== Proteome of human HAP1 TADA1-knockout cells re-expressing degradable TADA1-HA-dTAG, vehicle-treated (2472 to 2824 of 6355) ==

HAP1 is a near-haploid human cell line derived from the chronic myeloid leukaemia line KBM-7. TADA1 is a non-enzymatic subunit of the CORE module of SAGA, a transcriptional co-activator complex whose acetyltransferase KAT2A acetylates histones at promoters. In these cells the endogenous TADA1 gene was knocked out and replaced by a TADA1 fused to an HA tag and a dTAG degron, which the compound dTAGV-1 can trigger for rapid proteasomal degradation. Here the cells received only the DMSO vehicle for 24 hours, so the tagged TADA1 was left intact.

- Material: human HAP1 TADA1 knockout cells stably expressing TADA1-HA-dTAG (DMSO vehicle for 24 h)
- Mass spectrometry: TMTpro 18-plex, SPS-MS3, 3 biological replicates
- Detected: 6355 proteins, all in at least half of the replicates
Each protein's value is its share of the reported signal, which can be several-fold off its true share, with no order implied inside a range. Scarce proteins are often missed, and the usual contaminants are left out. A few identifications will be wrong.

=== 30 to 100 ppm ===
- AAR2 (Protein AAR2 homolog) [Q9Y312]
- AARS2 (Alanine--tRNA ligase, mitochondrial) [Q5JTZ9]
- ABCC1 (Multidrug resistance-associated protein 1) [P33527]
- ABI1 (Abl interactor 1) [Q8IZP0]
- ACTR10 (Actin-related protein 10) [Q9NZ32]
- ADD3 (Gamma-adducin) [Q9UEY8]
- AGPAT5 (1-acyl-sn-glycerol-3-phosphate acyltransferase epsilon) [Q9NUQ2]
- AGTPBP1 (Cytosolic carboxypeptidase 1) [Q9UPW5]
- AK6 (Adenylate kinase isoenzyme 6) [Q9Y3D8]
- AKAP8 (A-kinase anchor protein 8) [O43823]
- ALDH6A1 (Methylmalonate-semialdehyde/malonate-semialdehyde dehydrogenase [acylating], mitochondrial) [Q02252]
- ALDOC (Fructose-bisphosphate aldolase C) [P09972]
- ALG5 (Dolichyl-phosphate beta-glucosyltransferase) [Q9Y673]
- ANKRD28 (Serine/threonine-protein phosphatase 6 regulatory ankyrin repeat subunit A) [O15084]
- AP3S1 (AP-3 complex subunit sigma-1) [Q92572]
- APPL1 (DCC-interacting protein 13-alpha) [Q9UKG1]
- APTX (Aprataxin) [Q7Z2E3]
- ARF5 (ADP-ribosylation factor 5) [P84085]
- ARHGAP1 (Rho GTPase-activating protein 1) [Q07960]
- ARHGAP35 (Rho GTPase-activating protein 35) [Q9NRY4]
- ARIH2 (E3 ubiquitin-protein ligase ARIH2) [O95376]
- ARL2 (ADP-ribosylation factor-like protein 2) [P36404]
- ARL3 (ADP-ribosylation factor-like protein 3) [P36405]
- ARRB2 (Beta-arrestin-2) [P32121]
- ASAH1 (Acid ceramidase) [Q13510]
- ATAD1 (Outer mitochondrial transmembrane helix translocase) [Q8NBU5]
- ATG3 (Ubiquitin-like-conjugating enzyme ATG3) [Q9NT62]
- ATG4B (Cysteine protease ATG4B) [Q9Y4P1]
- ATP5MJ (ATP synthase F(0) complex subunit j, mitochondrial) [P56378]
- ATP6V0A1 (V-type proton ATPase 116 kDa subunit a 1) [Q93050]
- ATP6V0D1 (V-type proton ATPase subunit d 1) [P61421]
- ATP6V1D (V-type proton ATPase subunit D) [Q9Y5K8]
- ATPAF1 (ATP synthase mitochondrial F1 complex assembly factor 1) [Q5TC12]
- BLVRB (Flavin reductase (NADPH)) [P30043]
- BOLA2 (BolA-like protein 2) [Q9H3K6]
- BTF3L4 (Transcription factor BTF3 homolog 4) [Q96K17]
- C11orf54 (Ester hydrolase C11orf54) [Q9H0W9]
- CAP2 (Adenylyl cyclase-associated protein 2) [P40123]
- CAPNS1 (Calpain small subunit 1) [P04632]
- CARHSP1 (Calcium-regulated heat-stable protein 1) [Q9Y2V2]
- CASP6 (Caspase-6) [P55212]
- CBFB (Core-binding factor subunit beta) [Q13951]
- CCDC51 (Mitochondrial potassium channel) [Q96ER9]
- CD2BP2 (CD2 antigen cytoplasmic tail-binding protein 2) [O95400]
- CD44 (CD44 antigen) [P16070]
- CD47 (Leukocyte surface antigen CD47) [Q08722]
- CDCA3 (Cell division cycle-associated protein 3) [Q99618]
- CDCA8 (Borealin) [Q53HL2]
- CDK12 (Cyclin-dependent kinase 12) [Q9NYV4]
- CDKAL1 (Threonylcarbamoyladenosine tRNA methylthiotransferase) [Q5VV42]
- CENPE (Centromere-associated protein E) [Q02224]
- CENPV (Centromere protein V) [Q7Z7K6]
- CEP131 (Centrosomal protein of 131 kDa) [Q9UPN4]
- CETN2 (Centrin-2) [P41208]
- CFAP20 (Cilia- and flagella-associated protein 20) [Q9Y6A4]
- CGAS (Cyclic GMP-AMP synthase) [Q8N884]
- CHD1L (Chromodomain-helicase-DNA-binding protein 1-like) [Q86WJ1]
- CHEK1 (Serine/threonine-protein kinase Chk1) [O14757]
- CHEK2 (Serine/threonine-protein kinase Chk2) [O96017]
- CHMP1B (Charged multivesicular body protein 1b) [Q7LBR1]
- CIAO1 (Probable cytosolic iron-sulfur protein assembly protein CIAO1) [O76071]
- CIRBP (Cold-inducible RNA-binding protein) [Q14011]
- CLPTM1L (Lipid scramblase CLPTM1L) [Q96KA5]
- CNOT3 (CCR4-NOT transcription complex subunit 3) [O75175]
- COA7 (Cytochrome c oxidase assembly factor 7) [Q96BR5]
- COG1 (Conserved oligomeric Golgi complex subunit 1) [Q8WTW3]
- COG2 (Conserved oligomeric Golgi complex subunit 2) [Q14746]
- COPE (Coatomer subunit epsilon) [O14579]
- COX15 (Heme A synthase COX15) [Q7KZN9]
- COX6C (Cytochrome c oxidase subunit 6C) [P09669]
- COX7B (Cytochrome c oxidase subunit 7B, mitochondrial) [P24311]
- CRTAP (Cartilage-associated protein) [O75718]
- CSTB (Cystatin-B) [P04080]
- CWC22 (Pre-mRNA-splicing factor CWC22 homolog) [Q9HCG8]
- DBI (Acyl-CoA-binding protein) [P07108]
- DCP1A (mRNA-decapping enzyme 1A) [Q9NPI6]
- DCTN3 (Dynactin subunit 3) [O75935]
- DCUN1D1 (DCN1-like protein 1) [Q96GG9]
- DIS3L2 (DIS3-like exonuclease 2) [Q8IYB7]
- DNAJA3 (DnaJ homolog subfamily A member 3, mitochondrial) [Q96EY1]
- DNAJC17 (DnaJ homolog subfamily C member 17) [Q9NVM6]
- DPM1 (Dolichol-phosphate mannosyltransferase subunit 1) [O60762]
- DPP9 (Dipeptidyl peptidase 9) [Q86TI2]
- DTD1 (D-aminoacyl-tRNA deacylase 1) [Q8TEA8]
- EHMT1 (Histone-lysine N-methyltransferase EHMT1) [Q9H9B1]
- EIF4ENIF1 (Eukaryotic translation initiation factor 4E transporter) [Q9NRA8]
- ELMOD2 (ELMO domain-containing protein 2) [Q8IZ81]
- ELP3 (Elongator complex protein 3) [Q9H9T3]
- EMC7 (Endoplasmic reticulum membrane protein complex subunit 7) [Q9NPA0]
- ENOSF1 (Mitochondrial enolase superfamily member 1) [Q7L5Y1]
- EPB41L5 (Band 4.1-like protein 5) [Q9HCM4]
- EPHX1 (Epoxide hydrolase 1) [P07099]
- EPN1 (Epsin-1) [Q9Y6I3]
- ERCC3 (General transcription and DNA repair factor IIH helicase/translocase subunit XPB) [P19447]
- ERI3 (ERI1 exoribonuclease 3) [O43414]
- ETFDH (Electron transfer flavoprotein-ubiquinone oxidoreductase, mitochondrial) [Q16134]
- EXOC8 (Exocyst complex component 8) [Q8IYI6]
- EXOSC4 (Exosome complex component RRP41) [Q9NPD3]
- EXOSC5 (Exosome complex component RRP46) [Q9NQT4]
- EXOSC6 (Exosome complex component MTR3) [Q5RKV6]
- FAM3C (Protein FAM3C) [Q92520]
- FAM50A (Protein FAM50A) [Q14320]
- FAM91A1 (Protein FAM91A1) [Q658Y4]
- FDXR (NADPH:adrenodoxin oxidoreductase, mitochondrial) [P22570]
- FECH (Ferrochelatase, mitochondrial) [P22830]
- FHOD1 (FH1/FH2 domain-containing protein 1) [Q9Y613]
- FKBP11 (Peptidyl-prolyl cis-trans isomerase FKBP11) [Q9NYL4]
- FKBP2 (Peptidyl-prolyl cis-trans isomerase FKBP2) [P26885]
- GAMT (Guanidinoacetate N-methyltransferase) [Q14353]
- GBA1 (Lysosomal acid glucosylceramidase) [P04062]
- GCFC2 (Intron Large complex component GCFC2) [P16383]
- GINS4 (DNA replication complex GINS protein SLD5) [Q9BRT9]
- GLA (Alpha-galactosidase A) [P06280]
- GLMN (Glomulin) [Q92990]
- GNPAT (Dihydroxyacetone phosphate acyltransferase) [O15228]
- GNS (N-acetylglucosamine-6-sulfatase) [P15586]
- GPCPD1 (Glycerophosphocholine phosphodiesterase GPCPD1) [Q9NPB8]
- GPT2 (Alanine aminotransferase 2) [Q8TD30]
- GRHPR (Glyoxylate reductase/hydroxypyruvate reductase) [Q9UBQ7]
- GSTK1 (Glutathione S-transferase kappa 1) [Q9Y2Q3]
- GTF2E1 (General transcription factor IIE subunit 1) [P29083]
- HAUS1 (HAUS augmin-like complex subunit 1) [Q96CS2]
- HCCS (Holocytochrome c-type synthase) [P53701]
- HDGFL3 (Hepatoma-derived growth factor-related protein 3) [Q9Y3E1]
- HEATR5B (HEAT repeat-containing protein 5B) [Q9P2D3]
- HGH1 (Protein HGH1 homolog) [Q9BTY7]
- HJURP (Holliday junction recognition protein) [Q8NCD3]
- HMGN2 (Non-histone chromosomal protein HMG-17) [P05204]
- HOMER2 (Homer protein homolog 2) [Q9NSB8]
- IFT172 (Intraflagellar transport protein 172 homolog) [Q9UG01]
- IFT27 (Intraflagellar transport protein 27 homolog) [Q9BW83]
- IFT56 (Intraflagellar transport protein 56) [A0AVF1]
- IGBP1 (Immunoglobulin-binding protein 1) [P78318]
- IKBIP (Inhibitor of nuclear factor kappa-B kinase-interacting protein) [Q70UQ0]
- INPPL1 (Phosphatidylinositol 3,4,5-trisphosphate 5-phosphatase 2) [O15357]
- INTS11 (Integrator complex subunit 11) [Q5TA45]
- INTS12 (Integrator complex subunit 12) [Q96CB8]
- INTS14 (Integrator complex subunit 14) [Q96SY0]
- INTS6 (Integrator complex subunit 6) [Q9UL03]
- IRF2BP1 (Interferon regulatory factor 2-binding protein 1) [Q8IU81]
- IRGQ (Immunity-related GTPase family Q protein) [Q8WZA9]
- ISYNA1 (Inositol-3-phosphate synthase 1) [Q9NPH2]
- JPT1 (Jupiter microtubule associated homolog 1) [Q9UK76]
- KDELR1 (ER lumen protein-retaining receptor 1) [P24390]
- KDM2A (Lysine-specific demethylase 2A) [Q9Y2K7]
- KEAP1 (Kelch-like ECH-associated protein 1) [Q14145]
- KIF3B (Kinesin-like protein KIF3B) [O15066]
- KLC2 (Kinesin light chain 2) [Q9H0B6]
- KLF4 (Krueppel-like factor 4) [O43474]
- KMT2A (Histone-lysine N-methyltransferase 2A) [Q03164]
- KNSTRN (Small kinetochore-associated protein) [Q9Y448]
- KPNA1 (Importin subunit alpha-5) [P52294]
- KPNA4 (Importin subunit alpha-3) [O00629]
- KPNA6 (Importin subunit alpha-7) [O60684]
- LAMTOR1 (Ragulator complex protein LAMTOR1) [Q6IAA8]
- LANCL1 (Glutathione S-transferase LANCL1) [O43813]
- LARP4 (La-related protein 4) [Q71RC2]
- LENG8 (Leukocyte receptor cluster member 8) [Q96PV6]
- LIN28B (Protein lin-28 homolog B) [Q6ZN17]
- LIPA (Lysosomal acid lipase/cholesteryl ester hydrolase) [P38571]
- LRIF1 (Ligand-dependent nuclear receptor-interacting factor 1) [Q5T3J3]
- LRRC57 (Leucine-rich repeat-containing protein 57) [Q8N9N7]
- LRRC8D (Volume-regulated anion channel subunit LRRC8D) [Q7L1W4]
- LSM2 (U6 snRNA-associated Sm-like protein LSm2) [Q9Y333]
- MACROD1 (ADP-ribose glycohydrolase MACROD1) [Q9BQ69]
- MAK16 (Protein MAK16 homolog) [Q9BXY0]
- MAP2K7 (Dual specificity mitogen-activated protein kinase kinase 7) [O14733]
- MAP3K7 (Mitogen-activated protein kinase kinase kinase 7) [O43318]
- MAP4K4 (Mitogen-activated protein kinase kinase kinase kinase 4) [O95819]
- MAP7 (Ensconsin) [Q14244]
- MARS2 (Methionine--tRNA ligase, mitochondrial) [Q96GW9]
- MAX (Protein max) [P61244]
- MBD1 (Methyl-CpG-binding domain protein 1) [Q9UIS9]
- MCAT (Malonyl-CoA-acyl carrier protein transacylase, mitochondrial) [Q8IVS2]
- MED4 (Mediator of RNA polymerase II transcription subunit 4) [Q9NPJ6]
- MFAP1 (Microfibrillar-associated protein 1) [P55081]
- MGA (MAX gene-associated protein) [Q8IWI9]
- MGME1 (Mitochondrial genome maintenance exonuclease 1) [Q9BQP7]
- MICOS13 (MICOS complex subunit MIC13) [Q5XKP0]
- MRPL16 (Large ribosomal subunit protein uL16m) [Q9NX20]
- MRPL19 (Large ribosomal subunit protein bL19m) [P49406]
- MRPL24 (Large ribosomal subunit protein uL24m) [Q96A35]
- MRPL40 (Large ribosomal subunit protein mL40) [Q9NQ50]
- MRPL47 (Large ribosomal subunit protein uL29m) [Q9HD33]
- MRPS23 (Small ribosomal subunit protein mS23) [Q9Y3D9]
- MRRF (Ribosome-recycling factor, mitochondrial) [Q96E11]
- MSI1 (RNA-binding protein Musashi homolog 1) [O43347]
- MSI2 (RNA-binding protein Musashi homolog 2) [Q96DH6]
- MTR (Methionine synthase) [Q99707]
- MTX1 (Metaxin-1) [Q13505]
- MVK (Mevalonate kinase) [Q03426]
- MYO18A (Unconventional myosin-XVIIIa) [Q92614]
- N4BP1 (NEDD4-binding protein 1) [O75113]
- NAPG (Gamma-soluble NSF attachment protein) [Q99747]
- NAPRT (Nicotinate phosphoribosyltransferase) [Q6XQN6]
- NCDN (Neurochondrin) [Q9UBB6]
- NDRG3 (Protein NDRG3) [Q9UGV2]
- NECAP2 (Adaptin ear-binding coat-associated protein 2) [Q9NVZ3]
- NEDD4L (E3 ubiquitin-protein ligase NEDD4-like) [Q96PU5]
- NELFE (Negative elongation factor E) [P18615]
- NENF (Neudesin) [Q9UMX5]
- NIP7 (60S ribosome subunit biogenesis protein NIP7 homolog) [Q9Y221]
- NOA1 (Nitric oxide-associated protein 1) [Q8NC60]
- NOTCH2 (Neurogenic locus notch homolog protein 2) [Q04721]
- NRBP1 (Nuclear receptor-binding protein) [Q9UHY1]
- NSMCE3 (Non-structural maintenance of chromosomes element 3 homolog) [Q96MG7]
- NT5C (5'(3')-deoxyribonucleotidase, cytosolic type) [Q8TCD5]
- NTMT1 (N-terminal Xaa-Pro-Lys N-methyltransferase 1) [Q9BV86]
- NUCB2 (Nucleobindin-2) [P80303]
- NUP43 (Nucleoporin Nup43) [Q8NFH3]
- OTX2 (Homeobox protein OTX2) [P32243]
- PAK4 (Serine/threonine-protein kinase PAK 4) [O96013]
- PARP2 (Poly [ADP-ribose] polymerase 2) [Q9UGN5]
- PATL1 (Protein PAT1 homolog 1) [Q86TB9]
- PDCL3 (Phosducin-like protein 3) [Q9H2J4]
- PELO (Protein pelota homolog) [Q9BRX2]
- PEX14 (Peroxisomal membrane protein PEX14) [O75381]
- PEX5 (Peroxisomal targeting signal 1 receptor) [P50542]
- PHF5A (PHD finger-like domain-containing protein 5A) [Q7RTV0]
- PI4K2A (Phosphatidylinositol 4-kinase type 2-alpha) [Q9BTU6]
- PIN4 (Peptidyl-prolyl cis-trans isomerase NIMA-interacting 4) [Q9Y237]
- PLIN2 (Perilipin-2) [Q99541]
- POLR2D (DNA-directed RNA polymerase II subunit RPB4) [O15514]
- POLR3C (DNA-directed RNA polymerase III subunit RPC3) [Q9BUI4]
- PPFIBP1 (Liprin-beta-1) [Q86W92]
- PPIL1 (Peptidyl-prolyl cis-trans isomerase-like 1) [Q9Y3C6]
- PPIL2 (RING-type E3 ubiquitin-protein ligase PPIL2) [Q13356]
- PPP2CA (Serine/threonine-protein phosphatase 2A catalytic subunit alpha isoform) [P67775]
- PPP2R1B (Serine/threonine-protein phosphatase 2A 65 kDa regulatory subunit A beta isoform) [P30154]
- PPP3R1 (Calcineurin subunit B type 1) [P63098]
- PPP4R1 (Serine/threonine-protein phosphatase 4 regulatory subunit 1) [Q8TF05]
- PRKCD (Protein kinase C delta type) [Q05655]
- PRKCI (Protein kinase C iota type) [P41743]
- PRORP (Mitochondrial ribonuclease P catalytic subunit) [O15091]
- PRPF38A (Pre-mRNA-splicing factor 38A) [Q8NAV1]
- PRPF39 (Pre-mRNA-processing factor 39) [Q86UA1]
- PRRC2B (Protein PRRC2B) [Q5JSZ5]
- PSMG1 (Proteasome assembly chaperone 1) [O95456]
- PSMG3 (Proteasome assembly chaperone 3) [Q9BT73]
- PSTPIP2 (Proline-serine-threonine phosphatase-interacting protein 2) [Q9H939]
- PTGR2 (Prostaglandin reductase 2) [Q8N8N7]
- PTPN2 (Tyrosine-protein phosphatase non-receptor type 2) [P17706]
- PTPN9 (Tyrosine-protein phosphatase non-receptor type 9) [P43378]
- PTRH2 (Peptidyl-tRNA hydrolase 2, mitochondrial) [Q9Y3E5]
- PTRHD1 (Putative peptidyl-tRNA hydrolase PTRHD1) [Q6GMV3]
- PYCR2 (Pyrroline-5-carboxylate reductase 2) [Q96C36]
- QRSL1 (Glutamyl-tRNA(Gln) amidotransferase subunit A, mitochondrial) [Q9H0R6]
- QSER1 (Glutamine and serine-rich protein 1) [Q2KHR3]
- QTRT1 (Queuine tRNA-ribosyltransferase catalytic subunit 1) [Q9BXR0]
- RAB1B/RAB1C (Ras-related protein Rab-1B) [Q9H0U4]
- RAB2A (Ras-related protein Rab-2A) [P61019]
- RBBP7 (Histone-binding protein RBBP7) [Q16576]
- RBP1 (Retinol-binding protein 1) [P09455]
- RCOR1 (REST corepressor 1) [Q9UKL0]
- REPS1 (RalBP1-associated Eps domain-containing protein 1) [Q96D71]
- RER1 (Protein RER1) [O15258]
- RIC8A (Chaperone Ric-8A) [Q9NPQ8]
- RIMOC1 (RAB7A-interacting MON1-CCZ1 complex subunit 1) [A6NDU8]
- RIPOR1 (Rho family-interacting cell polarization regulator 1) [Q6ZS17]
- RLIG1 (RNA ligase 1) [Q8N999]
- RNASEH2A (Ribonuclease H2 subunit A) [O75792]
- RPL22L1 (Ribosomal protein eL22-like) [Q6P5R6]
- RPRD1B (Regulation of nuclear pre-mRNA domain-containing protein 1B) [Q9NQG5]
- RPS21 (Small ribosomal subunit protein eS21) [P63220]
- RPS6KA3 (Ribosomal protein S6 kinase alpha-3) [P51812]
- RRP7A (Ribosomal RNA-processing protein 7 homolog A) [Q9Y3A4]
- RSBN1L (Lysine-specific demethylase RSBN1L) [Q6PCB5]
- RUFY1 (RUN and FYVE domain-containing protein 1) [Q96T51]
- SAP30BP (SAP30-binding protein) [Q9UHR5]
- SCAMP1 (Secretory carrier-associated membrane protein 1) [O15126]
- SCAMP3 (Secretory carrier-associated membrane protein 3) [O14828]
- SCARB2 (Lysosome membrane protein 2) [Q14108]
- SCCPDH (Saccharopine dehydrogenase-like oxidoreductase) [Q8NBX0]
- SCPEP1 (Retinoid-inducible serine carboxypeptidase) [Q9HB40]
- SDF2L1 (Stromal cell-derived factor 2-like protein 1) [Q9HCN8]
- SEC11A (Signal peptidase complex catalytic subunit SEC11A) [P67812]
- SEPTIN11 (Septin-11) [Q9NVA2]
- SERPINB1 (Leukocyte elastase inhibitor) [P30740]
- SETD2 (Histone-lysine N-methyltransferase SETD2) [Q9BYW2]
- SH3GLB1 (Endophilin-B1) [Q9Y371]
- SHTN1 (Shootin-1) [A0MZ66]
- SKA3 (Spindle and kinetochore-associated protein 3) [Q8IX90]
- SLC16A1 (Monocarboxylate transporter 1) [P53985]
- SLC38A5 (Sodium-coupled neutral amino acid transporter 5) [Q8WUX1]
- SLC7A11 (Cystine/glutamate transporter) [Q9UPY5]
- SMARCA1 (SWI/SNF-related matrix-associated actin-dependent regulator of chromatin subfamily A member 1) [P28370]
- SMARCD2 (SWI/SNF-related matrix-associated actin-dependent regulator of chromatin subfamily D member 2) [Q92925]
- SMG8 (Nonsense-mediated mRNA decay factor SMG8) [Q8ND04]
- SMN1 (Survival motor neuron protein) [Q16637]
- SNAP29 (Synaptosomal-associated protein 29) [O95721]
- SNX12 (Sorting nexin-12) [Q9UMY4]
- SP1 (Transcription factor Sp1) [P08047]
- SPAG7 (Sperm-associated antigen 7) [O75391]
- SRA1 (Steroid receptor RNA activator 1) [Q9HD15]
- SRSF4 (Serine/arginine-rich splicing factor 4) [Q08170]
- STAT5B/STAT5A (Signal transducer and activator of transcription 5B) [P51692]
- STK39 (STE20/SPS1-related proline-alanine-rich protein kinase) [Q9UEW8]
- STK4 (Serine/threonine-protein kinase 4) [Q13043]
- STRBP (Spermatid perinuclear RNA-binding protein) [Q96SI9]
- STX7 (Syntaxin-7) [O15400]
- SUGP1 (SURP and G-patch domain-containing protein 1) [Q8IWZ8]
- SUN2 (SUN domain-containing protein 2) [Q9UH99]
- SURF6 (Surfeit locus protein 6) [O75683]
- SUZ12 (Polycomb protein SUZ12) [Q15022]
- TAB1 (TGF-beta-activated kinase 1 and MAP3K7-binding protein 1) [Q15750]
- TAF6 (Transcription initiation factor TFIID subunit 6) [P49848]
- TBCC (Tubulin-specific chaperone C) [Q15814]
- TERF2IP (Telomeric repeat-binding factor 2-interacting protein 1) [Q9NYB0]
- TGOLN2 (Trans-Golgi network integral membrane protein 2) [O43493]
- THG1L (Probable tRNA(His) guanylyltransferase) [Q9NWX6]
- THNSL1 (Threonine synthase-like 1) [Q8IYQ7]
- THOC6 (THO complex subunit 6) [Q86W42]
- TMA16 (Translation machinery-associated protein 16) [Q96EY4]
- TMED5 (Transmembrane emp24 domain-containing protein 5) [Q9Y3A6]
- TMX3 (Protein disulfide-isomerase TMX3) [Q96JJ7]
- TOX4 (TOX high mobility group box family member 4) [O94842]
- TPM1 (Tropomyosin alpha-1 chain) [P09493]
- TRAPPC8 (Trafficking protein particle complex subunit 8) [Q9Y2L5]
- TRIM22 (E3 ubiquitin-protein ligase TRIM22) [Q8IYM9]
- TRIM26 (Tripartite motif-containing protein 26) [Q12899]
- TRIP4 (Activating signal cointegrator 1) [Q15650]
- TRMT112 (Multifunctional methyltransferase subunit TRM112-like protein) [Q9UI30]
- TTI1 (TELO2-interacting protein 1 homolog) [O43156]
- TUBB6 (Tubulin beta-6 chain) [Q9BUF5]
- TUBG1/TUBG2 (Tubulin gamma-1 chain) [P23258]
- TWF2 (Twinfilin-2) [Q6IBS0]
- TXN2 (Thioredoxin, mitochondrial) [Q99757]
- TXNRD2 (Thioredoxin reductase 2, mitochondrial) [Q9NNW7]
- UBQLN1 (Ubiquilin-1) [Q9UMX0]
- UBQLN4 (Ubiquilin-4) [Q9NRR5]
- UBR1 (E3 ubiquitin-protein ligase UBR1) [Q8IWV7]
- UCK2 (Uridine-cytidine kinase 2) [Q9BZX2]
- UFD1 (Ubiquitin recognition factor in ER-associated degradation protein 1) [Q92890]
- UROD (Uroporphyrinogen decarboxylase) [P06132]
- USP11 (Ubiquitin carboxyl-terminal hydrolase 11) [P51784]
- VPS16 (Vacuolar protein sorting-associated protein 16 homolog) [Q9H269]
- VPS28 (Vacuolar protein sorting-associated protein 28 homolog) [Q9UK41]
- VPS33A (Vacuolar protein sorting-associated protein 33A) [Q96AX1]
- VPS33B (Vacuolar protein sorting-associated protein 33B) [Q9H267]
- VTA1 (Vacuolar protein sorting-associated protein VTA1 homolog) [Q9NP79]
- WDR41 (WD repeat-containing protein 41) [Q9HAD4]
- WIZ (Protein Wiz) [O95785]
- WRNIP1 (ATPase WRNIP1) [Q96S55]
- XPO6 (Exportin-6) [Q96QU8]
- YAP1 (Transcriptional coactivator YAP1) [P46937]
- YJU2 (Splicing factor YJU2) [Q9BW85]
- ZC3H7A (Zinc finger CCCH domain-containing protein 7A) [Q8IWR0]
- ZC3HAV1L (Zinc finger CCCH-type antiviral protein 1-like) [Q96H79]
- ZCCHC9 (Zinc finger CCHC domain-containing protein 9) [Q8N567]
- ZMAT2 (Zinc finger matrin-type protein 2) [Q96NC0]
- ZMYM4 (Zinc finger MYM-type protein 4) [Q5VZL5]
- ZNF609 (Zinc finger protein 609) [O15014]
- ZNF830 (Zinc finger protein 830) [Q96NB3]